Insoluble pellet proteome of Hsf1-depleted, Msn2/Msn4-deleted Saccharomyces cerevisiae after one hour at 42 °C versus 25 °C (1 to 370 of 741)

This strain lacks the stress transcription factors Msn2 and Msn4. The essential heat shock factor Hsf1 was conditionally depleted, which switches off the central heat stress response. Cells were shifted from 25 °C to 42 °C for one hour, and the insoluble pellet was collected by ultracentrifugation.

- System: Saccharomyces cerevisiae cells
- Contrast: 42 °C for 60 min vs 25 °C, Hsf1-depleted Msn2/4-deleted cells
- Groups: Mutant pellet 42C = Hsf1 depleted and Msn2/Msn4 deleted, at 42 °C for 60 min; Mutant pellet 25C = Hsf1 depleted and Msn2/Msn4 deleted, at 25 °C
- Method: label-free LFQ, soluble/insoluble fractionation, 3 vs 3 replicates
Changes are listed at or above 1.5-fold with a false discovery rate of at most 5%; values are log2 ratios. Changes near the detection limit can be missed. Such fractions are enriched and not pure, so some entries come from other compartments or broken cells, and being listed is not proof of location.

Of 2641 proteins tested, 417 were higher and 324 lower in “Mutant pellet 42C” than in “Mutant pellet 25C”.

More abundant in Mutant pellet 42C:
- CMK2	+6.8, 3/3 agree
- CIT2	+5.4, 3/3 agree
- HSP150	+4.7, 3/3 agree
- TSR4	+4.6, 3/3 agree
- RCN2	+4.3, 3/3 agree
- RIB1	+4.0, 3/3 agree
- GLO1	+3.8, 3/3 agree
- GRX5	+3.7, 3/3 agree
- RTS3	+3.7, 3/3 agree
- NTH1	+3.7, 3/3 agree
- YCR051W	+3.7, 3/3 agree
- MRP8	+3.6, 3/3 agree
- YNL108C	+3.6, 3/3 agree
- RAF1	+3.5, 3/3 agree
- YOR131C	+3.5, 3/3 agree
- TY2B-GR2/TY2B-F	+3.4, 2/2 agree
- BNA3	+3.4, 3/3 agree
- ARO10	+3.3, 3/3 agree
- NGL2	+3.3, 3/3 agree
- MAS1	+3.2, 3/3 agree
- CAR1	+3.2, 3/3 agree
- HPM1	+3.2, 3/3 agree
- CYM1	+3.2, 3/3 agree
- DPH6	+3.1, 3/3 agree
- PAC10	+3.1, 3/3 agree
- UTR4	+3.1, 3/3 agree
- ENT3	+2.9, 3/3 agree
- SWA2	+2.7, 3/3 agree
- YOL057W	+2.7, 3/3 agree
- BDH1	+2.7, 3/3 agree
- SCW10	+2.6, 3/3 agree
- GRE2	+2.6, 3/3 agree
- LIA1	+2.5, 3/3 agree
- SWI5	+2.5, 3/3 agree
- ARI1	+2.5, 3/3 agree
- SSQ1	+2.4, 3/3 agree
- MTD1	+2.4, 3/3 agree
- YLR179C	+2.4, 3/3 agree
- GRE3	+2.4, 3/3 agree
- URA3	+2.4, 3/3 agree
- NAS6	+2.4, 3/3 agree
- TUM1	+2.4, 3/3 agree
- UBA4	+2.4, 3/3 agree
- BCP1	+2.4, 3/3 agree
- PTC1	+2.4, 3/3 agree
- BRO1	+2.4, 3/3 agree
- MAS2	+2.4, 3/3 agree
- NFU1	+2.4, 3/3 agree
- MEU1	+2.3, 3/3 agree
- RAD51	+2.3, 3/3 agree
- TRP1	+2.3, 3/3 agree
- YGR250C	+2.3, 3/3 agree
- VPS28	+2.3, 3/3 agree
- RIB3	+2.3, 3/3 agree
- ARG7	+2.3, 3/3 agree
- TRM5	+2.3, 3/3 agree
- YER134C	+2.3, 3/3 agree
- OM45	+2.3, 3/3 agree
- OYE2	+2.2, 3/3 agree
- YNL208W	+2.2, 3/3 agree
- YKL033W-A	+2.2, 3/3 agree
- CYB2	+2.2, 2/2 agree
- PBY1	+2.2, 3/3 agree
- RMD5	+2.2, 2/2 agree
- ARO9	+2.2, 3/3 agree
- HSE1	+2.1, 3/3 agree
- OTU1	+2.1, 3/3 agree
- IES4	+2.1, 3/3 agree
- RHB1	+2.1, 3/3 agree
- ENO1	+2.1, 3/3 agree
- MRP51	+2.1, 2/2 agree
- EFM5	+2.1, 3/3 agree
- WHI4	+2.1, 3/3 agree
- SCW4	+2.1, 3/3 agree
- ADI1	+2.1, 3/3 agree
- PAA1	+2.1, 3/3 agree
- YHI9	+2.0, 3/3 agree
- ALT1	+2.0, 3/3 agree
- STE50	+2.0, 2/2 agree
- GPP2	+2.0, 3/3 agree
- YMR027W	+1.9, 3/3 agree
- PNP1	+1.9, 3/3 agree
- YKL069W	+1.9, 3/3 agree
- GID8	+1.9, 3/3 agree
- GCV1	+1.9, 3/3 agree
- TMA19	+1.9, 3/3 agree
- MET5	+1.9, 3/3 agree
- HEM13	+1.9, 3/3 agree
- OLA1	+1.8, 3/3 agree
- TDH2	+1.8, 3/3 agree
- NNT1	+1.8, 3/3 agree
- PRB1	+1.8, 3/3 agree
- NBP35	+1.8, 3/3 agree
- YOL098C	+1.8, 3/3 agree
- UGA1	+1.8, 3/3 agree
- SIM1	+1.8, 3/3 agree
- STE23	+1.8, 3/3 agree
- GPP1	+1.8, 3/3 agree
- REX2	+1.8, 3/3 agree
- VPS24	+1.8, 2/2 agree
- IRC24	+1.8, 2/2 agree
- TRL1	+1.8, 3/3 agree
- RMT2	+1.8, 3/3 agree
- REB1	+1.8, 3/3 agree
- REP2	+1.8, 3/3 agree
- ZNG1	+1.8, 3/3 agree
- CNB1	+1.7, 2/2 agree
- CKI1	+1.7, 3/3 agree
- BPL1	+1.7, 3/3 agree
- TYW3	+1.7, 3/3 agree
- MIT1	+1.7, 3/3 agree
- MCM2	+1.7, 3/3 agree
- ERG8	+1.7, 3/3 agree
- REP1	+1.7, 3/3 agree
- HCH1	+1.7, 3/3 agree
- PIH1	+1.7, 3/3 agree
- DUS1	+1.7, 2/2 agree
- PUS4	+1.6, 3/3 agree
- GEA1	+1.6, 2/2 agree
- APT2	+1.6, 3/3 agree
- SDS22	+1.6, 3/3 agree
- APA1	+1.6, 3/3 agree
- TRM2	+1.6, 3/3 agree
- GRX4	+1.6, 3/3 agree
- SLT2	+1.6, 3/3 agree
- NRP1	+1.6, 3/3 agree
- FCY1	+1.6, 3/3 agree
- MCA1	+1.6, 3/3 agree
- PRX1	+1.6, 3/3 agree
- YHB1	+1.6, 3/3 agree
- YGK1	+1.6, 3/3 agree
- SIL1	+1.5, 3/3 agree
- IML2	+1.5, 3/3 agree
- PRM15	+1.5, 3/3 agree
- VMA7	+1.5, 3/3 agree
- SEC53	+1.5, 3/3 agree
- UTH1	+1.5, 3/3 agree
- TDH1	+1.5, 3/3 agree
- SUN4	+1.5, 3/3 agree
- DAS2	+1.5, 3/3 agree
- POB3	+1.5, 3/3 agree
- HIS5	+1.5, 3/3 agree
- RDI1	+1.5, 3/3 agree
- DOG2/DOG1	+1.5, 3/3 agree
- INM1	+1.5, 3/3 agree
- SSA4	+1.5, 3/3 agree
- MET17	+1.5, 3/3 agree
- SMT3	+1.4, 3/3 agree
- FRD1	+1.4, 3/3 agree
- TRM44	+1.4, 3/3 agree
- SCH9	+1.4, 3/3 agree
- PTC3	+1.4, 3/3 agree
- WHI3	+1.4, 3/3 agree
- YGL039W	+1.4, 3/3 agree
- SER3	+1.4, 3/3 agree

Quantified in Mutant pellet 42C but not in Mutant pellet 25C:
- PLB3	3/3 replicates
- PIR1	3/3 replicates
- DSD1	3/3 replicates
- YKR011C	3/3 replicates
- GCY1	3/3 replicates
- YNL190W	3/3 replicates
- TYE7	3/3 replicates
- HAC1	3/3 replicates
- GGA1	3/3 replicates
- CAR2	3/3 replicates
- PMU1	3/3 replicates
- NSI1	3/3 replicates
- YER130C	3/3 replicates
- HMLALPHA2/MATALPHA2/HMRA2	3/3 replicates
- ATG19	3/3 replicates
- SED1	3/3 replicates
- HIF1	3/3 replicates
- YHR112C	3/3 replicates
- ARG82	3/3 replicates
- MAD1	3/3 replicates
- STR3	3/3 replicates
- YOR385W	3/3 replicates
- NTA1	3/3 replicates
- HLR1	3/3 replicates
- YBR062C	3/3 replicates
- BNA5	3/3 replicates
- BOL2	3/3 replicates
- ATG21	3/3 replicates
- MOD5	3/3 replicates
- YPL067C	3/3 replicates
- ADD37	3/3 replicates
- YLR460C/YCR102C	3/3 replicates
- POA1	3/3 replicates
- YGR111W	3/3 replicates
- BUD7	3/3 replicates
- YUH1	3/3 replicates
- PLP1	3/3 replicates
- GPM2	3/3 replicates
- CRG1	3/3 replicates
- DAS1	3/3 replicates
- UBX6	3/3 replicates
- YOR289W	3/3 replicates
- SOK2	3/3 replicates
- PFK27	3/3 replicates
- PRP22	3/3 replicates
- NNF1	3/3 replicates
- YML082W	3/3 replicates
- URA8	3/3 replicates
- BET2	3/3 replicates
- SML1	3/3 replicates
- DUS4	3/3 replicates
- NRK1	3/3 replicates
- PRY2	3/3 replicates
- COX16	3/3 replicates
- GYL1	3/3 replicates
- SDT1	3/3 replicates
- TDA1	3/3 replicates
- SRB6	3/3 replicates
- SAP1	3/3 replicates
- ARK1	3/3 replicates
- THI20	3/3 replicates

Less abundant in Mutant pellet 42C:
- RPP1A	-3.1, 2/2 agree
- THO1	-2.9, 3/3 agree
- RRP15	-2.8, 3/3 agree
- RPL42B/RPL42A	-2.7, 3/3 agree
- FMP27	-2.4, 3/3 agree
- GIS1	-2.3, 2/2 agree
- YIF1	-2.3, 3/3 agree
- BUD21	-2.3, 3/3 agree
- PTC5	-2.2, 2/2 agree
- AKR1	-2.2, 3/3 agree
- RPL19B/RPL19A	-2.2, 3/3 agree
- TMA7	-2.1, 3/3 agree
- YDL157C	-2.1, 2/2 agree
- RPL4B	-2.1, 3/3 agree
- EGD2	-2.0, 3/3 agree
- NOP16	-2.0, 3/3 agree
- TAF1	-2.0, 2/2 agree
- CHS7	-2.0, 3/3 agree
- RQC1	-2.0, 3/3 agree
- COX13	-2.0, 3/3 agree
- BUD20	-2.0, 3/3 agree
- LOC1	-1.9, 3/3 agree
- TIM9	-1.9, 3/3 agree
- EMP47	-1.9, 3/3 agree
- PGA3	-1.9, 3/3 agree
- RRP14	-1.9, 2/2 agree
- RPA34	-1.9, 2/2 agree
- YLR413W	-1.8, 3/3 agree
- NSA1	-1.8, 3/3 agree
- NHP6B	-1.8, 3/3 agree
- SEG1	-1.7, 3/3 agree
- HEH2	-1.7, 3/3 agree
- RPL22A	-1.7, 3/3 agree
- NHP2	-1.7, 3/3 agree
- RPL39	-1.7, 3/3 agree
- YOR1	-1.7, 3/3 agree
- RLP24	-1.7, 3/3 agree
- DLD1	-1.7, 3/3 agree
- PAL1	-1.7, 3/3 agree
- DPP1	-1.7, 2/2 agree
- UTP11	-1.7, 3/3 agree
- GNP1	-1.7, 3/3 agree
- FCY2	-1.7, 3/3 agree
- VHS2	-1.7, 2/2 agree
- RRS1	-1.6, 2/2 agree
- POM34	-1.6, 3/3 agree
- RRP36	-1.6, 3/3 agree
- RPL8A	-1.6, 3/3 agree
- OMS1	-1.6, 3/3 agree
- PEX11	-1.6, 3/3 agree
- RPL35B/RPL35A	-1.6, 3/3 agree
- YLR257W	-1.6, 3/3 agree
- NHP6A	-1.6, 3/3 agree
- RPS23B/RPS23A	-1.6, 3/3 agree
- MDL2	-1.5, 3/3 agree
- TIF11	-1.5, 3/3 agree
- MSC7	-1.5, 3/3 agree
- EBP2	-1.5, 3/3 agree
- CDC14	-1.5, 3/3 agree
- OPT1	-1.5, 3/3 agree
- RPS17B/RPS17A	-1.5, 3/3 agree
- SRC1	-1.5, 3/3 agree
- HXT2	-1.5, 3/3 agree
- RPL6A	-1.5, 3/3 agree
- UTP21	-1.5, 3/3 agree
- SAS10	-1.5, 3/3 agree
- VMA10	-1.5, 3/3 agree
- DEF1	-1.5, 3/3 agree
- YHM2	-1.5, 3/3 agree
- POM152	-1.5, 3/3 agree
- EAR1	-1.5, 2/2 agree
- TIM23	-1.5, 3/3 agree
- CYC1	-1.5, 3/3 agree
- IGO1	-1.5, 2/2 agree
- NOP15	-1.5, 2/2 agree
- BOS1	-1.5, 3/3 agree
- EMC1	-1.5, 3/3 agree
- RPL20B/RPL20A	-1.5, 3/3 agree
- RPL36B	-1.5, 3/3 agree
- RPL34A/RPL34B	-1.5, 3/3 agree
- SEY1	-1.5, 3/3 agree
- COA1	-1.5, 3/3 agree
- VOA1	-1.5, 3/3 agree
- KEI1	-1.5, 3/3 agree
- RPL15A	-1.5, 3/3 agree
- FET4	-1.4, 3/3 agree
- GDA1	-1.4, 3/3 agree
- EGD1	-1.4, 3/3 agree
- RPS19B/RPS19A	-1.4, 3/3 agree
- YGR283C	-1.4, 3/3 agree
- RPL13B	-1.4, 3/3 agree
- ECM1	-1.4, 3/3 agree
- IFA38	-1.4, 3/3 agree
- ANP1	-1.4, 3/3 agree
- NOP8	-1.4, 3/3 agree
- GSF2	-1.4, 3/3 agree
- SVP26	-1.4, 3/3 agree
- RPL17A	-1.4, 3/3 agree
- HCR1	-1.4, 3/3 agree
- TMA46	-1.4, 3/3 agree
- RPL6B	-1.4, 3/3 agree
- MCH1	-1.4, 2/2 agree
- HOC1	-1.4, 3/3 agree
- FRE1	-1.4, 3/3 agree
- RPS8B/RPS8A	-1.4, 3/3 agree
- RPL28	-1.4, 3/3 agree
- GAL11	-1.3, 2/2 agree
- BET1	-1.3, 2/2 agree
- RPA12	-1.3, 3/3 agree
- DFG5	-1.3, 3/3 agree
- RPL18B/RPL18A	-1.3, 3/3 agree
- RPL7B/RPL7A	-1.3, 3/3 agree
- RPL26A	-1.3, 3/3 agree
- KEX1	-1.3, 3/3 agree
- TPO1	-1.3, 3/3 agree
- RPF2	-1.3, 3/3 agree
- RLP7	-1.3, 3/3 agree
- EMG1	-1.3, 3/3 agree
- NET1	-1.3, 3/3 agree
- MGR2	-1.3, 2/2 agree
- ARX1	-1.3, 3/3 agree
- STM1	-1.3, 3/3 agree
- STE24	-1.3, 3/3 agree
- DST1	-1.3, 3/3 agree
- USO1	-1.3, 3/3 agree
- FLC2	-1.3, 3/3 agree
- RPL30	-1.3, 3/3 agree
- RPL26B	-1.3, 3/3 agree
- SUR7	-1.3, 3/3 agree
- LCB1	-1.3, 3/3 agree
- MAK11	-1.3, 3/3 agree
- YNR040W	-1.3, 3/3 agree
- VTC2	-1.3, 3/3 agree
- TCB1	-1.2, 3/3 agree
- PEP1	-1.2, 3/3 agree
- ALB1	-1.2, 3/3 agree
- HHO1	-1.2, 3/3 agree
- RPL8B	-1.2, 3/3 agree
- RPL1B/RPL1A	-1.2, 3/3 agree
- UBP10	-1.2, 3/3 agree
- TYW1	-1.2, 3/3 agree
- RPL33A	-1.2, 3/3 agree
- HTA2/HTA1	-1.2, 3/3 agree
- UTP22	-1.2, 3/3 agree
- RPL22B	-1.2, 2/2 agree
- DPL1	-1.2, 3/3 agree
- MBF1	-1.2, 3/3 agree
- ALG11	-1.2, 3/3 agree
- VBA4	-1.2, 3/3 agree
- SSF1	-1.2, 3/3 agree
- SAM35	-1.2, 3/3 agree
- RPL16A	-1.2, 3/3 agree
- RPL14B/RPL14A	-1.2, 3/3 agree
- NOP6	-1.2, 3/3 agree

Classical chaperones barely move here; SSA4 rises only about threefold. Instead, normally soluble cytoplasmic proteins gain in the pellet while ribosomal and membrane proteins lose relative share. This pattern fits widespread heat-induced aggregation when the protective response is missing, so most increases here reflect proteins becoming insoluble rather than being made in greater amounts.